Title: BT_0645 – OMP_b-brl domain-containing protein in Bacteroides thetaiotaomicron [Q8AA20]

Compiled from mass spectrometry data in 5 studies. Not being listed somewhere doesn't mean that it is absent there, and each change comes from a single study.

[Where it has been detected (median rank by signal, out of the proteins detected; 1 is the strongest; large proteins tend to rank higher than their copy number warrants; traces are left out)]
• cultured cells | #320 of 1900 (3 studies, 70 to 990)

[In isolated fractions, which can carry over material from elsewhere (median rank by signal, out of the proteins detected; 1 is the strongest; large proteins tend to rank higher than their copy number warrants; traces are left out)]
• cultured cells, membranes | #34 of 3200 (1 study)
• cultured cells, outer membrane vesicles | #21 of 760 (1 study)

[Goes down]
• glucose-6-phosphate dehydrogenase (BT1221) deletion vs wild type [outer membrane vesicles from cultures of Bacteroides thetaiotaomicron VPI-5482]: 1.9x (n=5)
• BT1221 (G6PDH) deletion vs wild type [whole cells of Bacteroides thetaiotaomicron VPI-5482]: 2.8x (n=6)
• rokA (glucokinase) deletion vs wild type [whole cells of Bacteroides thetaiotaomicron VPI-5482]: 3x (n=5)
• rokA deletion in ppGpp0 background vs ppGpp0 alone [whole cells of Bacteroides thetaiotaomicron VPI-5482]: 3.4x (n=6)